Hk3 – Hexokinase-3 in Mus musculus

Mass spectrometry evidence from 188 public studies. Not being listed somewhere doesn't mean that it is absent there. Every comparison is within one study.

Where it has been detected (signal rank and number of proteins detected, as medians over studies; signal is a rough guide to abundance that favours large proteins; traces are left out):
- AML cells  rank 58 of 5600 (1 study)
- N9 microglia  rank 120 of 6300 (1 study)
- lung neutrophils  rank 100 of 4000 (2 studies, 61 to 140)
- bone marrow neutrophils  rank 120 of 3700 (4 studies, 67 to 380)
- bone marrow inflammatory monocytes  rank 190 of 6700 (1 study)
- preosteoclasts  rank 210 of 5600 (1 study)
- monocytic MDSCs  rank 120 of 1900 (1 study)
- bone marrow monocytes  rank 200 of 4100 (1 study)
- bone marrow myeloid cells  rank 61 of 300 (1 study)
- synovial fluid  rank 160 of 2000 (1 study)
- bone marrow-derived macrophages  rank 240 of 3600 (13 studies, middle half 150 to 410)
- J774A.1 macrophages  rank 40 of 98 (1 study)
- spinal cord macrophages  rank 440 of 8400 (1 study)
- macrophages  rank 350 of 5500 (2 studies, 190 to 520)
- kidney abscess (Mus musculus with Staphylococcus aureus)  rank 220 of 2100 (1 study)
- Hoxb8-derived neutrophils  rank 300 of 3900 (1 study)
- blood basophils  rank 290 of 3700 (1 study)
- Ba/F3 cells  rank 310 of 3900 (2 studies, 120 to 500)
- IMG microglial cells  rank 430 of 7700 (2 studies, 210 to 660)
- Hoxb8-FL cells  rank 250 of 2600 (1 study)
- lineage-negative bone marrow cells  rank 320 of 4000 (1 study)
- forearm bone  rank 420 of 6400 (1 study)
- BV-2 cells  rank 410 of 6000 (5 studies, 230 to 930)
- femur  rank 440 of 6200 (1 study)
- calvaria  rank 380 of 4600 (1 study)
- Hoxb8-derived macrophages  rank 400 of 5100 (2 studies, 320 to 490)
- myeloid-derived suppressor cells  rank 100 of 340 (1 study)
- pelvis  rank 470 of 6100 (1 study)
- blood myeloid cells  rank 510 of 6000 (1 study)
- immortalized bone marrow-derived macrophages  rank 440 of 4400 (5 studies, 330 to 690)
- bone marrow  rank 380 of 2600 (5 studies, 340 to 580)
- bone marrow-derived macrophages (Mus musculus with Mycobacterium avium)  rank 340 of 2100 (1 study)
- hematopoietic progenitor cells  rank 620 of 6600 (1 study)
- abscess interface (Mus musculus with Staphylococcus aureus)  rank 360 of 2200 (1 study)
- gonadal white adipocytes  rank 730 of 7600 (1 study)
- BMA3.1A7 cells  rank 630 of 5500 (1 study)
- Hoxb8 progenitor cells  rank 590 of 4800 (1 study)
- immortalized macrophages  rank 520 of 3400 (2 studies, 410 to 620)
- cecal contents (microbial community with Mus musculus)  rank 410 of 1800 (1 study)
- microglia  rank 730 of 5600 (10 studies, middle half 460 to 1000)
- cultured microglia  rank 840 of 7000 (1 study)
- bronchoalveolar lavage fluid  rank 380 of 1300 (2 studies, 250 to 520)
- bone marrow-derived dendritic cells (Mus musculus with Murine coronavirus)  rank 580 of 2600 (1 study)
- splenic red pulp macrophages  rank 920 of 6400 (1 study)
- lung tumor  rank 920 of 5500 (1 study)
- RAW264.7 cells (Mus musculus with Streptococcus suis)  rank 680 of 2800 (1 study)
- bone marrow-derived dendritic cells  rank 750 of 2900 (2 studies, 650 to 850)
- RAW264.7 cells  rank 1000 of 4900 (5 studies, 710 to 1800)
- hepatocellular carcinoma tumor  rank 520 of 1100 (1 study)
- LSK hematopoietic stem and progenitor cells  rank 630 of 1500 (1 study)
- blood progenitor cells  rank 1600 of 8300 (1 study)
- J774A.1 cells  rank 1400 of 5900 (1 study)
- dorsal root ganglion macrophages  rank 780 of 1900 (1 study)
- peritoneal macrophages  rank 1600 of 6800 (1 study)
- osteoclasts  rank 1200 of 3400 (1 study)
- peritoneal exudate cells  rank 1400 of 4700 (1 study)
- alveolar macrophages  rank 1300 of 4000 (1 study)
- spleen  rank 1700 of 6600 (11 studies, middle half 1400 to 2500)
- MutuDC cells  rank 1800 of 6400 (1 study)
- saliva  rank 1200 of 2700 (1 study)
- cortical GFP-negative cells  rank 1500 of 3900 (2 studies, 820 to 2100)
- epididymal white adipose tissue  rank 1700 of 5300 (2 studies, 1600 to 1800)
- liver sinusoidal endothelial cells  rank 2000 of 6500 (1 study)
- granulosa cells  rank 1500 of 3200 (1 study)
- peritoneal mast cells  rank 1800 of 4700 (1 study)
- leukemia stem cells  rank 2100 of 6100 (2 studies, 68 to 4100)
- visceral adipose tissue  rank 2600 of 8700 (1 study)
- back skin dermis  rank 1200 of 1900 (1 study)
- lung  rank 2700 of 6500 (10 studies, middle half 2400 to 3700)
- ileum  rank 2700 of 6100 (1 study)
- forebrain  rank 3100 of 7600 (1 study)
- cortex  rank 2900 of 6700 (1 study)
- pancreas  rank 3300 of 7900 (1 study)
- ovary  rank 2900 of 5900 (1 study)
- colon (Mus musculus with Citrobacter rodentium)  rank 2600 of 4700 (1 study)
- liver  rank 3300 of 6400 (29 studies, middle half 2700 to 4300)
- colon epithelial cells  rank 3900 of 7700 (1 study)
- neuroblastoma tumor  rank 4000 of 8200 (2 studies, 1600 to 6500)
- colon  rank 4200 of 8800 (3 studies, 2900 to 5200)
- liver-recruited macrophages  rank 3100 of 4600 (1 study)
- diaphragm  rank 3600 of 6100 (1 study)
- subcutaneous adipose tissue  rank 4400 of 8700 (1 study)
- small intestine  rank 4000 of 6900 (1 study)
- stomach  rank 4400 of 7700 (1 study)
- embryonic fibroblasts  rank 4700 of 8800 (1 study)
- subcutaneous white adipose tissue  rank 4200 of 7100 (2 studies, 4000 to 4500)
- CD4+ T cells  rank 4000 of 6000 (2 studies, 3000 to 4900)
- cerebral cortex  rank 4400 of 6800 (1 study)
- brain  rank 5200 of 8300 (1 study)
- brown adipose tissue  rank 5300 of 7900 (1 study)

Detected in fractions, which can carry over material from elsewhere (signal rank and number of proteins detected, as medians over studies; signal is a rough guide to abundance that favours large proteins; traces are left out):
- bone marrow neutrophils, neutrophil extracellular traps  rank 62 of 4600 (1 study)
- bone marrow neutrophils, neutrophil extracellular traps (Mus musculus with SFTS virus)  rank 80 of 4200 (1 study)
- kidney, extracted fraction  rank 87 of 2300 (1 study)
- bone marrow c-Kit+ cells, culture medium  rank 81 of 1000 (1 study)
- bone marrow, cytoplasm  rank 260 of 7300 (1 study)
- bone marrow-derived macrophages, culture medium  rank 160 of 1200 (1 study)
- MH-S cells, extracellular vesicles  rank 320 of 4300 (1 study)
- bone marrow-derived macrophages, extracellular vesicles  rank 230 of 830 (1 study)
- gonadal white adipocytes, culture medium  rank 680 of 6900 (1 study)
- striatum, synaptic membranes  rank 550 of 3000 (1 study)
- striatum, synaptosomes  rank 1100 of 7800 (1 study)
- prefrontal cortex, synaptic membranes  rank 720 of 3100 (1 study)
- bone marrow, membranes  rank 1400 of 8500 (1 study)

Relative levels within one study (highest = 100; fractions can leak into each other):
- BV-2 cells 100, cultured microglia 50, microglia 38
- bone marrow 100, spleen 55, lung 9, subcutaneous white adipose tissue 8, down to large intestine 2

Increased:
- high-fat diet vs normal chow diet [aorta arch of adult male Ldlr-/- mice]: 7.3x (n=5)
- DSS colitis day 10 vs healthy [decellularized extracellular matrix of colon from mice]: 2.1x (n=5)
- lysolecithin lesion at 7 dpi vs no injection [corpus callosum of mice]: quantified only in 7 dpi (n=4)
- lysolecithin lesion at 14 dpi vs no injection [corpus callosum of mice]: quantified only in 14 dpi (n=5)
- treated vs untreated [distal colon of mice]: 6x (n=8)
- 8 weeks high-fat diet vs 8 weeks regular chow [epididymal visceral white adipose tissue of mice]: 37x (n=5)
- 4 weeks high-fat diet then 4 weeks chow vs 8 weeks regular chow [epididymal visceral white adipose tissue of mice]: 31x (n=5)
- medium from Atg7 knockout adipocytes vs medium from wild type adipocytes, both on high-fat diet [medium conditioned for 24 h by gonadal white adipose tissue adipocytes from high-fat-diet-fed mice]: 2.5x (n=4)
- day 4 neutrophils vs day 0 progenitors, control cells [neutrophils differentiated from mouse Hoxb8 cells for 4 days vs mouse Hoxb8 cell-derived progenitors, before differentiation]: 2.3x (n=3)
- Slc6a6 (TauT) knockout vs wild type [Lin-negative leukemia stem cells sorted from spleens of leukemic mice]: 5.4x (n=5)
- CDAHFD vs regular chow [liver of mice]: 2.1x (n=6)
- CCl4 vs olive oil control [liver of male C57BL/6 mice]: 1.6x (n=3)
- advanced NASH (fibrotic) vs normal [liver of mice]: 3.2x (n=8)
- high-fat diet vs regular chow diet, 6 months [liver of Ldlr-deficient mice]: 5.8x (n=6)
- fast food-mimicking diet vs low-fat diet, both housed at 22 °C for 24 weeks [liver of adult female mice]: 1.8x (n=6)
- fast food-mimicking diet vs low-fat diet, both at 22 °C for 16 weeks [liver of adult male mice]: 2.6x (n=6)
- fast food-mimicking diet vs low-fat diet, both at 22 °C for 24 weeks [liver of adult male mice]: 2.8x (n=6)
- Nedd4-2 conditional knockout vs control, both on vehicle food [lungs of adult mice with doxycycline-inducible Nedd4-2 deletion in lung epithelial cells and littermate controls]: 2x (n=8)
- LPS plus insulin vs saline control [lung of adult male C57BL/6 mice]: quantified only in LPS + insulin (n=3)
- Neisseria OMVs (50 µg/mL, 24 h) vs PBS [mouse macrophages in culture]: 1.8x (n=3)
- cerulein-induced acute pancreatitis vs sham [pancreas of mice]: 2.7x (n=6)
- treated vs untreated [proximal colon of mice]: 6.5x (n=8)
- DMXAA (4 h) vs DMSO [serum-free conditioned medium of mouse RAW264.7 macrophage cells]: 2x (n=3)
- repeated LPS stimulation (LPS-tolerant) vs untreated [serum-free culture medium (secretome) of mouse RAW264.7 macrophages]: 3.1x (n=4)
- IFN-γ activation vs resting [phagosomes isolated from RAW264.7 mouse macrophages]: 4.7x (n=3)
- Pkp2 conditional knockout vs control [right ventricle of mice]: 1.4x (n=5)
- imiquimod with vehicle gel vs vehicle gel only [back skin of adult mice]: 4.5x (n=6)
- 4 weeks vs 1 week of age [spleen of C57BL/6J mice]: 1.6x (n=10)
- human aromatase overexpression (AROM+) vs wild type [testis of 11-month-old male mice]: quantified only in AROM+ (n=3)

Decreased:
- GATA-2 -77 enhancer mutant vs wild type [FACS-sorted blood progenitor cells from mice]: 2.3x (n=3)
- DSS colitis day 80 vs healthy [decellularized extracellular matrix of colon from mice]: 4.4x (n=5)
- high-fat diet-induced obesity vs chow-fed control [inguinal white adipose tissue of adult male C57BL/6J mice]: 1.5x (n=5)
- NPLC0393 vs no NPLC0393, both with CCl4 [liver of male C57BL/6 mice]: 1.4x (n=3)
- 4 weeks vs 1 week of age [liver of C57BL/6J mice]: 1.7x (n=10)
- zileuton vs vehicle gel, both with imiquimod [back skin of adult mice]: 2.2x (n=6)
- cligosiban vs vehicle gel, both with imiquimod [back skin of adult mice]: 2.3x (n=6)
- anti-IL-17RA antibody vs vehicle gel, both with imiquimod [back skin of adult mice]: 1.8x (n=6)
- cold (5 °C) vs thermoneutral (30 °C), 3 weeks [subcutaneous white adipose tissue of male C57BL/6J mice]: 1.6x (n=5)

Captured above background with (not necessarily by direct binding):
- TurboID-expressing cells vs untransduced cells, both with biotin and PBS [streptavidin pull-downs of biotinylated proteins from BV-2 mouse microglia expressing TurboID alone vs streptavidin pull-downs of biotinylated proteins from untransduced BV-2 mouse microglia]: 9.4x (n=3)
- 10 µM sterculic acid vs vehicle, no LPS [streptavidin pull-downs of biotin-tetrazine clicked proteins from mouse DC2.4 dendritic cells]: 2.2x (n=3)
- 10 µM sterculic acid vs vehicle, both after 100 ng/mL LPS for 24 h [streptavidin pull-downs of biotin-tetrazine clicked proteins from mouse DC2.4 dendritic cells]: 2.3x (n=3)

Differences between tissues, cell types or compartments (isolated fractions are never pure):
- GFP-positive interneurons vs GFP-negative cells, both sham [Mus musculus]: quantified only in GFP- sham (n=6)
- pDC vs cDC1 [Mus musculus]: 5.7x lower (n=4)
- thymus vs spleen [Mus musculus]: quantified only in spleen (n=3)

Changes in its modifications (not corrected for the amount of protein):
- S65 phosphorylation (Q3TRM8): quizartinib (24 h) vs untreated [mouse Ba/F3 cells expressing FLT3-ITD with the insertion in the juxtamembrane domain]: 1.9x higher (n=4)